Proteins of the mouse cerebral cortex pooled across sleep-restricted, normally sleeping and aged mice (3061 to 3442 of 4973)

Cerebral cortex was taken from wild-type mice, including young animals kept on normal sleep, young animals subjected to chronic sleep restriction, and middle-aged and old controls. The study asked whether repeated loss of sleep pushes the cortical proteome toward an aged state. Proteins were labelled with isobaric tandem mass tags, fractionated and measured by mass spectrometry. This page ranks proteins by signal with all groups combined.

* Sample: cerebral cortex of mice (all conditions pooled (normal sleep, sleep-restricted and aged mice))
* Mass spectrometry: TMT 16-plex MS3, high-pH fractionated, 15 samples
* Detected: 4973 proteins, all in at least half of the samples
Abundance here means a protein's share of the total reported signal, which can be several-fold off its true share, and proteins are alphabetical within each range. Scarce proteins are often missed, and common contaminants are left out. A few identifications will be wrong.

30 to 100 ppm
* Aamdc – Mth938 domain-containing protein
* Abhd11 – sn-1-specific diacylglycerol lipase ABHD11
* Acad10 – Acyl-CoA dehydrogenase family member 10
* Acbd5 – Acyl-CoA-binding domain-containing protein 5
* Ace – Angiotensin-converting enzyme
* Acp1 – Low molecular weight phosphotyrosine protein phosphatase
* Acss2 – Acetyl-coenzyme A synthetase, cytoplasmic
* Actbl2 – Beta-actin-like protein 2
* Actl6b – Actin-like protein 6B
* Adora1 – Adenosine receptor A1
* Adprs – ADP-ribosylhydrolase ARH3
* Ago1 – Protein argonaute-1
* Agps – Alkyldihydroxyacetonephosphate synthase, peroxisomal
* Aldh3b1 – Aldehyde dehydrogenase family 3 member B1
* Alyref/Alyref2 – THO complex subunit 4
* Angel2 – Protein angel homolog 2
* Ankrd34a – Ankyrin repeat domain 34A
* Ankrd63 – Ankyrin repeat domain-containing protein 63
* Ap3s1 – AP-3 complex subunit sigma-1
* Ap3s2 – AP-3 complex subunit sigma-2
* Aqp4 – Aquaporin-4
* Arih2 – E3 ubiquitin-protein ligase ARIH2
* Arl1 – ADP-ribosylation factor-like protein 1
* Arl15 – ADP-ribosylation factor-like protein 15
* Arl6ip1 – ADP-ribosylation factor-like protein 6-interacting protein 1
* Arl8b – ADP-ribosylation factor-like protein 8B
* Arpc1b – Actin-related protein 2/3 complex subunit 1B
* Arpp19 – cAMP-regulated phosphoprotein 19
* As3mt – Arsenite methyltransferase
* Asphd1 – Aspartate beta-hydroxylase domain-containing protein 1
* Atg5 – Autophagy protein 5
* Atl3 – Atlastin-3
* Atp5f1e – ATP synthase F(1) complex subunit epsilon, mitochondrial
* Atp5mf – ATP synthase F(0) complex subunit f, mitochondrial
* Atrn – Attractin
* Bag1 – BAG family molecular chaperone regulator 1
* Bcat2 – Branched-chain-amino-acid aminotransferase, mitochondrial
* Bckdha – 2-oxoisovalerate dehydrogenase subunit alpha, mitochondrial
* Bcl2l13 – Bcl-2-like protein 13
* Bmpr2 – Bone morphogenetic protein receptor type-2
* Bnip1 – Vesicle transport protein SEC20
* Bnip3 – BCL2/adenovirus E1B 19 kDa protein-interacting protein 3
* Brox – BRO1 domain-containing protein BROX
* Btf3l4 – Transcription factor BTF3 homolog 4
* Cacna1c – Voltage-dependent L-type calcium channel subunit alpha-1C
* Cacng2 – Voltage-dependent calcium channel gamma-2 subunit
* Cald1 – Caldesmon 1
* Carmil1 – F-actin-uncapping protein LRRC16A
* Cbl – E3 ubiquitin-protein ligase CBL
* Ccdc92 – Coiled-coil domain-containing protein 92
* Ccm2 – Cerebral cavernous malformations protein 2 homolog
* Cdh9 – Cadherin-9
* Cdip1 – Cell death-inducing p53-target protein 1
* Cdk17 – Cyclin-dependent kinase 17
* Cdk18 – Cyclin-dependent kinase 18
* Celf1 – CUGBP Elav-like family member 1
* Celsr2 – Cadherin EGF LAG seven-pass G-type receptor 2
* Cert1 – Ceramide transfer protein
* Cetn2 – Centrin-2
* Cfap36 – Cilia- and flagella-associated protein 36
* Chid1 – Chitinase domain-containing protein 1
* Chmp7 – Charged multivesicular body protein 7
* Ciao1 – Probable cytosolic iron-sulfur protein assembly protein CIAO1
* Clcn3 – H(+)/Cl(-) exchange transporter 3
* Clcn6 – H(+)/Cl(-) exchange transporter 6
* Clstn3 – Calsyntenin-3
* Clvs1 – Clavesin-1
* Clvs2 – Clavesin-2
* Cnnm1 – Metal transporter CNNM1
* Cnot10 – CCR4-NOT transcription complex subunit 10
* Coasy – Bifunctional coenzyme A synthase
* Cog7 – Conserved oligomeric Golgi complex subunit 7
* Cr1l – Complement component receptor 1-like protein
* Crppa – D-ribitol-5-phosphate cytidylyltransferase
* Cryzl2 – Quinone oxidoreductase-like protein 2
* Csk – Tyrosine-protein kinase CSK
* Ctif – CBP80/20-dependent translation initiation factor
* Cutc – Copper homeostasis protein cutC homolog
* Cyp2d22 – Cytochrome P450
* Cyp51a1 – Lanosterol 14-alpha demethylase
* Cyth1/Cyth3 – Cytohesin-1
* Dazap1 – DAZ-associated protein 1
* Dcaf8 – DDB1- and CUL4-associated factor 8
* Ddrgk1 – DDRGK domain-containing protein 1
* Ddx23 – Probable ATP-dependent RNA helicase DDX23
* Ddx3x – ATP-dependent RNA helicase DDX3X
* Dennd11 – DENN domain-containing protein 11
* Des – Desmin
* Dhdh – Trans-1,2-dihydrobenzene-1,2-diol dehydrogenase
* Dhrs7b – Dehydrogenase/reductase SDR family member 7B
* Dhx30 – ATP-dependent RNA helicase DHX30
* Dkc1 – H/ACA ribonucleoprotein complex subunit DKC1
* Dnajc16 – DnaJ homolog subfamily C member 16
* Dnajc27 – DnaJ homolog subfamily C member 27
* Dnajc3 – DnaJ homolog subfamily C member 3
* Dpm1 – Dolichol-phosphate mannosyltransferase subunit 1
* Dync2h1 – Cytoplasmic dynein 2 heavy chain 1
* Eefsec – Selenocysteine-specific elongation factor
* Efnb1 – Ephrin-B1
* Efr3a – Protein EFR3 homolog A
* Eif2b1 – Translation initiation factor eIF2B subunit alpha
* Eif3i – Eukaryotic translation initiation factor 3 subunit I
* Elac2 – Zinc phosphodiesterase ELAC protein 2
* Elapor2 – Endosome/lysosome-associated apoptosis and autophagy regulator family member 2
* Elmod1 – ELMO domain-containing protein 1
* Enah – Protein enabled homolog
* Enpp2 – Autotaxin
* Epb41 – Protein 4.1
* Ephb6 – Ephrin type-B receptor 6
* Eps8 – Epidermal growth factor receptor kinase substrate 8
* Ermp1 – Endoplasmic reticulum metallopeptidase 1
* Ewsr1 – RNA-binding protein EWS
* Fam171a2 – Protein FAM171A2
* Fbxl20 – F-box/LRR-repeat protein 20
* Fbxo21 – F-box only protein 21
* Fbxo6 – F-box only protein 6
* Fnbp1l – Formin-binding protein 1-like
* Frmpd3 – FERM and PDZ domain containing 3
* Fth1 – Ferritin heavy chain
* Fubp3 – Far upstream element (FUSE) binding protein 3
* Gabrb3 – Gamma-aminobutyric acid receptor subunit beta-3
* Galnt16 – Polypeptide N-acetylgalactosaminyltransferase 16
* Garnl3 – GTPase-activating Rap/Ran-GAP domain-like protein 3
* Gcat – 2-amino-3-ketobutyrate coenzyme A ligase, mitochondrial
* Gfer – FAD-linked sulfhydryl oxidase ALR
* Gfod1 – Glucose-fructose oxidoreductase domain-containing protein 1
* Ggps1 – Geranylgeranyl pyrophosphate synthase
* Gh1 – Somatotropin
* Gigyf1 – GRB10-interacting GYF protein 1
* Glb1 – Beta-galactosidase
* Gns – N-acetylglucosamine-6-sulfatase
* Grik2 – Glutamate receptor ionotropic, kainate 2
* Hacd2 – Very-long-chain (3R)-3-hydroxyacyl-CoA dehydratase 2
* Hdac1 – Histone deacetylase 1
* Hdac11 – Histone deacetylase 11
* Hmgn5 – High mobility group nucleosome-binding domain-containing protein 5
* Hsd11b1 – 11-beta-hydroxysteroid dehydrogenase 1
* Htra2 – Serine protease HTRA2, mitochondrial
* Iglon5 – IgLON family member 5
* Ikbkb – Inhibitor of nuclear factor kappa-B kinase subunit beta
* Ilkap – Integrin-linked kinase-associated serine/threonine phosphatase 2C
* Ilvbl – 2-hydroxyacyl-CoA lyase 2
* Inpp5j – Phosphatidylinositol 4,5-bisphosphate 5-phosphatase A
* Isca2 – Iron-sulfur cluster assembly 2 homolog, mitochondrial
* Itch – E3 ubiquitin-protein ligase Itchy
* Itga6 – Integrin alpha-6
* Kcna3 – Potassium voltage-gated channel subfamily A member 3
* Kcnc3 – Voltage-gated potassium channel KCNC3
* Kcnq2 – Potassium voltage-gated channel subfamily KQT member 2
* Kcnq5 – Potassium voltage-gated channel subfamily KQT member 5
* Kcnt2 – Potassium channel subfamily T member 2
* Kiaa1671 – Uncharacterized protein KIAA1671
* Kndc1 – Kinase non-catalytic C-lobe domain-containing protein 1
* Kpna3 – Importin subunit alpha-4
* Kras – GTPase KRas
* Lamp2 – Lysosome-associated membrane glycoprotein 2
* Lima1 – LIM domain and actin-binding protein 1
* Limd2 – LIM domain-containing protein 2
* Lnpep – Leucyl-cystinyl aminopeptidase
* Lpcat1 – Lysophosphatidylcholine acyltransferase 1
* Lpcat3 – Lysophospholipid acyltransferase 5
* Lrrc4b – Leucine-rich repeat-containing protein 4B
* Lrrc73 – Leucine-rich repeat-containing protein 73
* Lrrtm4 – Leucine-rich repeat transmembrane neuronal protein 4
* Lsm12 – Protein LSM12
* Map4k4 – Mitogen-activated protein kinase kinase kinase kinase 4
* Map6d1 – MAP6 domain-containing protein 1
* Mars2 – Methionine--tRNA ligase, mitochondrial
* Mavs – Mitochondrial antiviral-signaling protein
* Mcam – Cell surface glycoprotein MUC18
* Mindy1 – Ubiquitin carboxyl-terminal hydrolase MINDY-1
* Mios – GATOR2 complex protein MIOS
* Mipep – Mitochondrial intermediate peptidase
* Mms19 – MMS19 nucleotide excision repair protein homolog
* Mob1a/Mob1b – MOB kinase activator 1A
* Mocs3 – Adenylyltransferase and sulfurtransferase MOCS3
* Mogs – Mannosyl-oligosaccharide glucosidase
* Moxd1 – DBH-like monooxygenase protein 1
* Mrpl13 – Large ribosomal subunit protein uL13m
* Mrps2 – Small ribosomal subunit protein uS2m
* Mrps5 – Small ribosomal subunit protein uS5m
* Mrs2 – Magnesium transporter MRS2 homolog, mitochondrial
* Mt2 – Metallothionein-2
* Mtcl1 – Microtubule cross-linking factor 1
* Mtss2 – Protein MTSS 2
* Mvd – Diphosphomevalonate decarboxylase
* Myadm – Myeloid-associated differentiation marker
* Naa10/Naa11 – N-alpha-acetyltransferase 10
* Naa35 – N-alpha-acetyltransferase 35, NatC auxiliary subunit
* Naga – Alpha-N-acetylgalactosaminidase
* Ncbp1 – Nuclear cap-binding protein subunit 1
* Ndufaf7 – Protein arginine methyltransferase NDUFAF7, mitochondrial
* Ndufv3 – NADH dehydrogenase [ubiquinone] flavoprotein 3, mitochondrial
* Niban2 – Protein Niban 2
* Npr2 – Atrial natriuretic peptide receptor 2
* Nras – GTPase NRas
* Nrn1 – Neuritin
* Nt5c3b – 7-methylguanosine phosphate-specific 5'-nucleotidase
* Nudt2 – Bis(5'-nucleosyl)-tetraphosphatase [asymmetrical]
* Nudt5 – ADP-sugar pyrophosphatase
* Nudt9 – ADP-ribose pyrophosphatase, mitochondrial
* Osbp2 – Oxysterol-binding protein 2
* Osbpl9 – Oxysterol-binding protein-related protein 9
* Otud7a – OTU domain-containing protein 7A
* Oxsr1 – Serine/threonine-protein kinase OSR1
* Pafah1b2 – Platelet-activating factor acetylhydrolase IB subunit alpha2
* Pafah1b3 – Platelet-activating factor acetylhydrolase IB subunit alpha1
* Paip1 – Polyadenylate-binding protein-interacting protein 1
* Paxbp1 – PAX3- and PAX7-binding protein 1
* Pcdhga8 – Protocadherin gamma A8
* Pcm1 – Pericentriolar material 1 protein
* Pcna – Proliferating cell nuclear antigen
* Pcsk1n – ProSAAS
* Pdap1 – 28 kDa heat- and acid-stable phosphoprotein
* Pde4a – 3',5'-cyclic-AMP phosphodiesterase 4A
* Pde8b – High affinity cAMP-specific and IBMX-insensitive 3',5'-cyclic phosphodiesterase 8B
* Pdzd8 – PDZ domain-containing protein 8
* Penk – Proenkephalin-A
* Pfdn4 – Prefoldin subunit 4
* Pgbd5 – PiggyBac transposable element-derived protein 5
* Pgs1 – CDP-diacylglycerol--glycerol-3-phosphate 3-phosphatidyltransferase, mitochondrial
* Phka1 – Phosphorylase b kinase regulatory subunit alpha, skeletal muscle isoform
* Pik3c3 – Phosphatidylinositol 3-kinase catalytic subunit type 3
* Pik3r2 – Phosphatidylinositol 3-kinase regulatory subunit beta
* Pip4p2 – Type 2 phosphatidylinositol 4,5-bisphosphate 4-phosphatase
* Plbd2 – Putative phospholipase B-like 2
* Plin3 – Perilipin-3
* Plin4 – Perilipin-4
* Pllp – Plasmolipin
* Plpp6 – Polyisoprenoid diphosphate/phosphate phosphohydrolase PLPP6
* Plppr3 – Phospholipid phosphatase-related protein type 3
* Pnkd – Probable thioesterase PNKD
* Pnn – Pinin
* Poglut1 – Protein O-glucosyltransferase 1
* Poldip3 – Polymerase delta-interacting protein 3
* Pomgnt2 – Protein O-linked-mannose beta-1,4-N-acetylglucosaminyltransferase 2
* Ppat – Amidophosphoribosyltransferase
* Ppig – Peptidyl-prolyl cis-trans isomerase G
* Ppp1ca – Serine/threonine-protein phosphatase PP1-alpha catalytic subunit
* Ppp1r13b – Apoptosis-stimulating of p53 protein 1
* Ppp1r1a – Protein phosphatase 1 regulatory subunit 1A
* Ppp1r3g – Protein phosphatase 1 regulatory subunit 3G
* Ppp2r2d – Serine/threonine-protein phosphatase 2A 55 kDa regulatory subunit B delta isoform
* Prkaa2 – 5'-AMP-activated protein kinase catalytic subunit alpha-2
* Prp4k – Serine/threonine-protein kinase PRP4 homolog
* Prpf3 – U4/U6 small nuclear ribonucleoprotein Prp3
* Prpf4 – U4/U6 small nuclear ribonucleoprotein Prp4
* Prune2/Nova2 – Protein prune homolog 2
* Psmb7 – Proteasome subunit beta type-7
* Psmf1 – Proteasome inhibitor PI31 subunit
* Psmg1 – Proteasome assembly chaperone 1
* Pten – Phosphatidylinositol 3,4,5-trisphosphate 3-phosphatase and dual-specificity protein phosphatase PTEN
* Ptprg – Receptor-type tyrosine-protein phosphatase gamma
* Ptrhd1 – Putative peptidyl-tRNA hydrolase PTRHD1
* Purg – Purine-rich element-binding protein gamma
* Pygl – Glycogen phosphorylase, liver form
* Qki – KH domain-containing RNA-binding protein QKI
* Rab22a – Ras-related protein Rab-22A
* Rab23 – Ras-related protein Rab-23
* Rabgap1l – Rab GTPase-activating protein 1-like
* Rabgef1 – Rab5 GDP/GTP exchange factor
* Rars2 – Probable arginine--tRNA ligase, mitochondrial
* Rasgrp2 – RAS guanyl-releasing protein 2
* Rbm22 – Pre-mRNA-splicing factor RBM22
* Rbm25 – RNA-binding protein 25
* Rdh13 – Retinol dehydrogenase 13
* Reep1 – Receptor expression-enhancing protein 1
* Reps2 – RalBP1-associated Eps domain-containing protein 2
* Rgs12 – Regulator of G-protein signaling 12
* Ric8a – Chaperone Ric-8A
* Rims2 – Regulating synaptic membrane exocytosis protein 2
* Ripor1 – Rho family-interacting cell polarization regulator 1
* Rnf141 – RING finger protein 141
* Rpl14 – Large ribosomal subunit protein eL14
* Rpl19 – Large ribosomal subunit protein eL19
* Rpl35a – Large ribosomal subunit protein eL33
* Rpl36a – Large ribosomal subunit protein eL42
* Rpl37a – Large ribosomal subunit protein eL43
* Rpl38 – Large ribosomal subunit protein eL38
* Rpl8 – Large ribosomal subunit protein uL2
* Rprd1b – Regulation of nuclear pre-mRNA domain-containing protein 1B
* Rps24 – Small ribosomal subunit protein eS24
* Rps28 – Small ribosomal subunit protein eS28
* Rps6 – Small ribosomal subunit protein eS6
* Rtkn – Rhotekin
* Rufy1 – RUN and FYVE domain-containing protein 1
* S1pr1 – Sphingosine 1-phosphate receptor 1
* Sap18 – Histone deacetylase complex subunit SAP18
* Scarb2 – Lysosome membrane protein 2
* Scn3b – Sodium channel regulatory subunit beta-3
* Sco1 – Protein SCO1 homolog, mitochondrial
* Sco2 – Protein SCO2 homolog, mitochondrial
* Sec61b – Protein transport protein Sec61 subunit beta
* Sec63 – Translocation protein SEC63 homolog
* Selenof – Selenoprotein F
* Selenow – Selenoprotein W
* Serpine2 – Glia-derived nexin
* Setd3 – Actin-histidine N-methyltransferase
* Sh2d5 – SH2 domain-containing protein 5
* Sh3kbp1 – SH3 domain-containing kinase-binding protein 1
* Shc3 – SHC-transforming protein 3
* Shisa4 – Protein shisa-4
* Sirt3 – NAD-dependent protein deacetylase sirtuin-3
* Skic2 – Superkiller complex protein 2
* Slc12a6 – Solute carrier family 12 member 6
* Slc20a2 – Sodium-dependent phosphate transporter 2
* Slc22a23 – Solute carrier family 22 member 23
* Slc25a42 – Mitochondrial coenzyme A transporter SLC25A42
* Slc2a13 – Proton myo-inositol cotransporter
* Slc44a2 – Choline transporter-like protein 2
* Slc6a7 – Sodium-dependent proline transporter
* Slc9a6 – Sodium/hydrogen exchanger 6
* Slit2 – Slit homolog 2 protein
* Smg1 – Serine/threonine-protein kinase SMG1
* Sncg – Gamma-synuclein
* Snf8 – Vacuolar-sorting protein SNF8
* Snrpb2 – U2 small nuclear ribonucleoprotein B''
* Snx3 – Sorting nexin-3
* Snx30 – Sorting nexin-30
* Snx32 – Sorting nexin-32
* Sos1 – Son of sevenless homolog 1
* Spats2 – Spermatogenesis-associated serine-rich protein 2
* Spire1 – Protein spire homolog 1
* Spryd4 – SPRY domain-containing protein 4
* Sqor – Sulfide:quinone oxidoreductase, mitochondrial
* Srm – Spermidine synthase
* Srpk1 – SRSF protein kinase 1
* Srsf2 – Serine/arginine-rich splicing factor 2
* Ss18l1 – Calcium-responsive transactivator
* Ssr1 – Translocon-associated protein subunit alpha
* Stam2 – Signal transducing adapter molecule 2
* Stard10 – START domain-containing protein 10
* Stim2 – Stromal interaction molecule 2
* Stk11 – Serine/threonine-protein kinase STK11
* Stt3a – Dolichyl-diphosphooligosaccharide--protein glycosyltransferase subunit STT3A
* Stum – Protein stum homolog
* Stx6 – Syntaxin-6
* Supt6h – Transcription elongation factor SPT6
* Surf4 – Surfeit locus protein 4
* Synj2bp – Synaptojanin-2-binding protein
* Tagln2 – Transgelin-2
* Tatdn1 – Deoxyribonuclease TATDN1
* Tbc1d13 – TBC1 domain family member 13
* Tbca – Tubulin-specific chaperone A
* Tbl1x – F-box-like/WD repeat-containing protein TBL1X
* Tgfbrap1 – Transforming growth factor-beta receptor-associated protein 1
* Tmed7 – Transmembrane emp24 domain-containing protein 7
* Tmem63b – Mechanosensitive cation channel TMEM63B
* Tmsb15b1 – Thymosin beta
* Tns3 – Tensin-3
* Tom1 – Target of Myb1 membrane trafficking protein
* Tpbg – Trophoblast glycoprotein
* Tph2 – Tryptophan 5-hydroxylase 2
* Tpm2 – Tropomyosin beta chain
* Trappc2l – Trafficking protein particle complex subunit 2-like protein
* Trappc6b – Trafficking protein particle complex subunit 6B
* Ttbk1 – Tau-tubulin kinase 1
* Txndc12 – Thioredoxin domain-containing protein 12
* Tyro3 – Tyrosine-protein kinase receptor TYRO3
* Ubfd1 – Ubiquitin domain-containing protein UBFD1
* Ubp1 – Upstream-binding protein 1
* Uck1 – Uridine-cytidine kinase 1
* Unc5a – Netrin receptor UNC5A
* Upf2 – Regulator of nonsense transcripts 2
* Usp30 – Ubiquitin carboxyl-terminal hydrolase 30
* Usp46 – Ubiquitin carboxyl-terminal hydrolase 46
* Utrn – Utrophin
* Vamp7 – Vesicle-associated membrane protein 7
* Vars2 – Valine--tRNA ligase, mitochondrial
* Vps26c – Vacuolar protein sorting-associated protein 26C
* Vps28 – Vacuolar protein sorting-associated protein 28 homolog
* Vps37b – Vacuolar protein sorting-associated protein 37B
* Vps41 – Vacuolar protein sorting-associated protein 41 homolog
* Washc4 – WASH complex subunit 4
* Wdr77 – Methylosome protein WDR77
* Wipf2 – WAS/WASL-interacting protein family member 2
* Xkr4 – XK-related protein 4
* Xpot – Exportin-T
* Yy1/Yy2 – Transcriptional repressor protein YY1
* Zc3hc1 – Zinc finger C3HC-type protein 1
* Zer1 – Protein zer-1 homolog
* Zpr1 – Zinc finger protein ZPR1